Proteins of brewing Saccharomyces cerevisiae at the start of beer fermentation [1-212 of 425]

Yeast cells (Saccharomyces cerevisiae) were sampled at the moment of pitching into wort, the sugary malt extract that yeast ferments into beer. At this point the cells have not yet adapted to the new medium, so their proteome reflects the state they were in before fermentation began.

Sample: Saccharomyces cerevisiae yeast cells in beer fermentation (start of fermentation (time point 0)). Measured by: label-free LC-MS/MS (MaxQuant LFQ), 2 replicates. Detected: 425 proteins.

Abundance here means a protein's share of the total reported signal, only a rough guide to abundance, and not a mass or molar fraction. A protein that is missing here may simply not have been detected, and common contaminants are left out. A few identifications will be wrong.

rank	symbol	name	amount (%)
1	PGK1	Phosphoglycerate kinase	7.1
2	GPM1	Phosphoglycerate mutase 1	5.2
3	CDC19	Pyruvate kinase 1	4.6
4	ADH1	Alcohol dehydrogenase 1	3.4
5	TEF1	Elongation factor 1-alpha	3.3
6	PDC1	Pyruvate decarboxylase isozyme 1	3.1
7	ENO2	Enolase 2	2.8
8	TPI1	Triosephosphate isomerase	2.4
9	FBA1	Fructose-bisphosphate aldolase	1.8
10	RPL4A/RPL4B	Large ribosomal subunit protein uL4A	1.5
11	TDH1	Glyceraldehyde-3-phosphate dehydrogenase 1	1.4
12	TDH3	Glyceraldehyde-3-phosphate dehydrogenase 3	1.2
13	SSC1	Import motor subunit, mitochondrial	1.2
14	EFT1	Elongation factor 2	1.1
15	MET6	5-methyltetrahydropteroyltriglutamate--homocysteine methyltransferase	1
16	ENO1	Enolase 1	1
17	RPS12	Small ribosomal subunit protein eS12	0.96
18	ASC1	Small ribosomal subunit protein RACK1	0.93
19	VMA2	V-type proton ATPase subunit B	0.89
20	RPP0	Large ribosomal subunit protein uL10	0.87
21	ILV5	Ketol-acid reductoisomerase, mitochondrial	0.78
22	VMA1	V-type proton ATPase catalytic subunit A	0.76
23	RPS8B/RPS8A	Small ribosomal subunit protein eS8B	0.75
24	RPS6B/RPS6A	Small ribosomal subunit protein eS6B	0.74
25	SUC2	Invertase 2	0.74
26	KAR2	Endoplasmic reticulum chaperone BiP	0.72
27	FAS1	Fatty acid synthase subunit beta	0.7
28	HSP60	Heat shock protein 60, mitochondrial	0.69
29	HXK1	Hexokinase-1	0.67
30	TSA1	Peroxiredoxin TSA1	0.66
31	RPL2B/RPL2A	Large ribosomal subunit protein uL2B	0.65
32	HEM13	Oxygen-dependent coproporphyrinogen-III oxidase	0.65
33	MET17	Homocysteine/cysteine synthase	0.64
34	WTM1	Transcriptional modulator WTM1	0.64
35	FAS2	Fatty acid synthase subunit alpha	0.63
36	RPS31/RPL40B/RPL40A/…	Ubiquitin-ribosomal protein eS31 fusion protein	0.63
37	RPS5	Small ribosomal subunit protein uS7	0.63
38	PGI1	Glucose-6-phosphate isomerase	0.62
39	GDH1	NADP-specific glutamate dehydrogenase 1	0.6
40	RPS20	Small ribosomal subunit protein uS10	0.58
41	RPL13B/RPL13A	Large ribosomal subunit protein eL13B	0.57
42	TMA19	Translationally-controlled tumor protein homolog	0.55
43	YEF3	Elongation factor 3A	0.54
44	IPP1	Inorganic pyrophosphatase	0.52
45	ERG10	Acetyl-CoA acetyltransferase	0.52
46	SSA1	Heat shock protein SSA1	0.51
47	RPP2A	Large ribosomal subunit protein P2A	0.51
48	RPS4B/RPS4A	Small ribosomal subunit protein eS4B	0.51
49	TAL1	Transaldolase	0.51
50	RPS24B/RPS24A	Small ribosomal subunit protein eS24B	0.5
51	RPS7A	Small ribosomal subunit protein eS7A	0.5
52	RPL11B/RPL11A	Large ribosomal subunit protein uL5B	0.5
53	RPL27B/RPL27A	Large ribosomal subunit protein eL27B	0.47
54	RPS0B/RPS0A	Small ribosomal subunit protein uS2B	0.45
55	RPL19B/RPL19A	Large ribosomal subunit protein eL19	0.45
56	RPL26B/RPL26A	Large ribosomal subunit protein uL24B	0.45
57	RPL5	Large ribosomal subunit protein uL18	0.44
58	TKL1	Transketolase 1	0.44
59	RPS3	Small ribosomal subunit protein uS3	0.43
60	PAB1	Polyadenylate-binding protein, cytoplasmic and nuclear	0.43
61	SSZ1	Ribosome-associated complex subunit SSZ1	0.42
62	RNR4	Ribonucleoside-diphosphate reductase small chain 2	0.42
63	RPP2B	Large ribosomal subunit protein P2B	0.42
64	HSP104	Heat shock protein 104	0.42
65	RPS18B/RPS18A	Small ribosomal subunit protein uS13B	0.41
66	EFB1	Elongation factor 1-beta	0.41
67	VMA4	V-type proton ATPase subunit E	0.41
68	GND1	6-phosphogluconate dehydrogenase, decarboxylating 1	0.4
69	SSA2	Heat shock protein SSA2	0.4
70	SSE1	Heat shock protein homolog SSE1	0.4
71	PDI1	Protein disulfide-isomerase	0.4
72	POR1	Non-selective voltage-gated ion channel 1	0.39
73	RPL3	Large ribosomal subunit protein uL3	0.39
74	HXK2	Hexokinase-2	0.39
75	RPL28	Large ribosomal subunit protein uL15	0.38
76	PDC5	Pyruvate decarboxylase isozyme 2	0.37
77	TIF1	ATP-dependent RNA helicase eIF4A	0.37
78	TDH2	Glyceraldehyde-3-phosphate dehydrogenase 2	0.37
79	RPL12B/RPL12A	Large ribosomal subunit protein uL11B	0.36
80	RPS10A/RPS10B	Small ribosomal subunit protein eS10A	0.36
81	RNR2	Ribonucleoside-diphosphate reductase small chain 1	0.36
82	RPS19B/RPS19A	Small ribosomal subunit protein eS19B	0.32
83	RPL25	Large ribosomal subunit protein uL23	0.32
84	RPL10	Large ribosomal subunit protein uL16	0.32
85	RPS27B/RPS27A	Small ribosomal subunit protein eS27B	0.31
86	RPS17B/RPS17A	Small ribosomal subunit protein eS17B	0.3
87	ACT1	Actin	0.3
88	IMA1	Oligo-1,6-glucosidase IMA1	0.3
89	PFK1	ATP-dependent 6-phosphofructokinase subunit alpha	0.3
90	SAH1	Adenosylhomocysteinase	0.3
91	PSA1	Mannose-1-phosphate guanyltransferase	0.29
92	CDC48	Cell division control protein 48	0.29
93	RPL20B/RPL20A	Large ribosomal subunit protein eL20B	0.28
94	HOM6	Homoserine dehydrogenase	0.28
95	OYE2	NADPH dehydrogenase 2	0.28
96	CYS4	Cystathionine beta-synthase	0.28
97	SCP160	Protein SCP160	0.28
98	PFK2	ATP-dependent 6-phosphofructokinase subunit beta	0.27
99	RPS16B/RPS16A	Small ribosomal subunit protein uS9B	0.27
100	HSP26	Heat shock protein 26	0.26
101	RPS13	Small ribosomal subunit protein uS15	0.26
102	UGP1	UTP--glucose-1-phosphate uridylyltransferase	0.23
103	CPR1	Peptidyl-prolyl cis-trans isomerase	0.21
104	COF1	Cofilin	0.21
105	RPS22B/RPS22A	Small ribosomal subunit protein uS8B	0.21
106	HSC82	ATP-dependent molecular chaperone HSC82	0.21
107	RPS2	Small ribosomal subunit protein uS5	0.2
108	GLK1	Glucokinase-1	0.2
109	ATP2	ATP synthase subunit beta, mitochondrial	0.19
110	YNR034W-A	Uncharacterized protein YNR034W-A	0.19
111	RPL1B/RPL1A	Large ribosomal subunit protein uL1B	0.19
112	THR4	Threonine synthase	0.18
113	RPL35B/RPL35A	Large ribosomal subunit protein uL29B	0.18
114	CYS3	Cystathionine gamma-lyase	0.18
115	BFR1	Nuclear segregation protein BFR1	0.18
116	ERG13	Hydroxymethylglutaryl-CoA synthase	0.18
117	RPS7B	Small ribosomal subunit protein eS7B	0.17
118	PNC1	Nicotinamidase	0.17
119	RPL38	Large ribosomal subunit protein eL38	0.17
120	INO1	Inositol-3-phosphate synthase	0.17
121	RPL32	Large ribosomal subunit protein eL32	0.17
122	ANB1	Eukaryotic translation initiation factor 5A-2	0.17
123	GRS1	Glycine--tRNA ligase 1, mitochondrial	0.16
124	BMH1	Protein BMH1	0.16
125	BGL2	Glucan 1,3-beta-glucosidase	0.16
126	PGM2	Phosphoglucomutase 2	0.15
127	RPL14B/RPL14A	Large ribosomal subunit protein eL14B	0.15
128	EGD2	Nascent polypeptide-associated complex subunit alpha	0.14
129	PRB1	Cerevisin	0.13
130	GUS1	Glutamate--tRNA ligase, cytoplasmic	0.13
131	SEC53	Phosphomannomutase	0.13
132	RPS11B/RPS11A	Small ribosomal subunit protein uS17B	0.13
133	PIL1	Sphingolipid long chain base-responsive protein PIL1	0.13
134	ARC1	tRNA-aminoacylation cofactor ARC1	0.13
135	RPL22A	Large ribosomal subunit protein eL22A	0.13
136	CDC33	Eukaryotic translation initiation factor 4E	0.13
137	ACO1	Aconitate hydratase, mitochondrial	0.12
138	ARO4	Phospho-2-dehydro-3-deoxyheptonate aldolase, tyrosine-inhibited	0.12
139	SAM2	S-adenosylmethionine synthase 2	0.12
140	SGT2	Small glutamine-rich tetratricopeptide repeat-containing protein 2	0.12
141	RPL30	Large ribosomal subunit protein eL30	0.12
142	SES1	Serine--tRNA ligase, cytoplasmic	0.12
143	HOM2	Aspartate-semialdehyde dehydrogenase	0.12
144	RPS1A	Small ribosomal subunit protein eS1A	0.11
145	LPD1	Dihydrolipoyl dehydrogenase, mitochondrial	0.11
146	PEP4	Saccharopepsin	0.11
147	RPS15	Small ribosomal subunit protein uS19	0.11
148	ILV3	Dihydroxy-acid dehydratase, mitochondrial	0.11
149	SOD1	Superoxide dismutase [Cu-Zn]	0.11
150	ACC1	Acetyl-CoA carboxylase	0.11
151	MDH1	Malate dehydrogenase, mitochondrial	0.11
152	CDC60	Leucine--tRNA ligase, cytoplasmic	0.11
153	RPL18B/RPL18A	Large ribosomal subunit protein eL18B	0.11
154	ADK1	Adenylate kinase	0.11
155	PDB1	Pyruvate dehydrogenase E1 component subunit beta, mitochondrial	0.1
156	TEF4	Elongation factor 1-gamma 2	0.099
157	HTB2/HTB1	Histone H2B.2	0.098
158	RPP1B	Large ribosomal subunit protein P1B	0.098
159	LIA1	Deoxyhypusine hydroxylase	0.096
160	RPL17A	Large ribosomal subunit protein uL22A	0.096
161	PMA1/PMA2	Plasma membrane ATPase 1	0.092
162	PUB1	Nuclear and cytoplasmic polyadenylated RNA-binding protein PUB1	0.091
163	VMA5	V-type proton ATPase subunit C	0.09
164	ALA1	Alanine--tRNA ligase, mitochondrial	0.088
165	PAA1	Polyamine N-acetyltransferase 1	0.088
166	VAS1	Valine--tRNA ligase, mitochondrial	0.087
167	TIF3	Eukaryotic translation initiation factor 4B	0.086
168	NCP1	NADPH--cytochrome P450 reductase	0.085
169	YDL124W	NADPH-dependent alpha-keto amide reductase	0.085
170	FPR1	FK506-binding protein 1	0.085
171	ARA1	D-arabinose dehydrogenase [NAD(P)+] heavy chain	0.085
172	ALD6	Magnesium-activated aldehyde dehydrogenase, cytosolic	0.085
173	ATP1	ATP synthase subunit alpha, mitochondrial	0.085
174	EST1	Telomere elongation protein EST1	0.084
175	GPH1	Glycogen phosphorylase	0.083
176	MMF1	Protein MMF1, mitochondrial	0.081
177	STI1	Heat shock protein STI1	0.08
178	ARO2	Chorismate synthase ARO2	0.08
179	RPL6B	Large ribosomal subunit protein eL6B	0.08
180	TRR1	Thioredoxin reductase 1	0.08
181	GPP1	Glycerol-1-phosphate phosphohydrolase 1	0.08
182	RPS21B	Small ribosomal subunit protein eS21B	0.079
183	BMH2	Protein BMH2	0.077
184	RPS25A/RPS25B	Small ribosomal subunit protein eS25A	0.077
185	ZUO1	Zuotin	0.077
186	RPL6A	Large ribosomal subunit protein eL6A	0.076
187	HSP10	10 kDa heat shock protein, mitochondrial	0.076
188	BAT1	Branched-chain-amino-acid aminotransferase, mitochondrial	0.075
189	SIS1	Protein SIS1	0.075
190	GUA1	GMP synthase [glutamine-hydrolyzing]	0.074
191	RPS23B/RPS23A	Small ribosomal subunit protein uS12B	0.073
192	ARO8	Aromatic/aminoadipate aminotransferase 1	0.073
193	YGP1	Protein YGP1	0.072
194	RPL16B	Large ribosomal subunit protein uL13B	0.07
195	VMA10	V-type proton ATPase subunit G	0.07
196	ILV2	Acetolactate synthase catalytic subunit, mitochondrial	0.07
197	EMI2	Putative glucokinase-2	0.069
198	URA2	Multifunctional protein URA2	0.069
199	HRI1	Protein HRI1	0.067
200	OLA1	Obg-like ATPase 1	0.067
201	YNK1	Nucleoside diphosphate kinase	0.067
202	RIM1	Single-stranded DNA-binding protein RIM1, mitochondrial	0.067
203	GLN1	Glutamine synthetase	0.066
204	ERG6	Sterol 24-C-methyltransferase ERG6	0.065
205	RGI1	Respiratory growth induced protein 1	0.065
206	HHF1	Histone H4	0.065
207	NSR1	Nuclear localization sequence-binding protein	0.064
208	DAK1	Dihydroxyacetone kinase 1	0.064
209	SSB2	Ribosome-associated molecular chaperone SSB2	0.064
210	SAR1	Small COPII coat GTPase SAR1	0.062
211	DUG1	Cys-Gly metallodipeptidase DUG1	0.062
212	ACS2	Acetyl-coenzyme A synthetase 2	0.061

Glycolytic and fermentative enzymes dominate the top of the list, led by PGK1, GPM1, CDC19, ADH1, PDC1, ENO2, TPI1 and FBA1, as expected for a fermenting yeast. Translation elongation factors and ribosomal proteins follow closely. Invertase (SUC2), which is normally repressed by glucose, is also among the more abundant proteins. Values are each protein's share of the total measured protein intensity, not absolute amounts.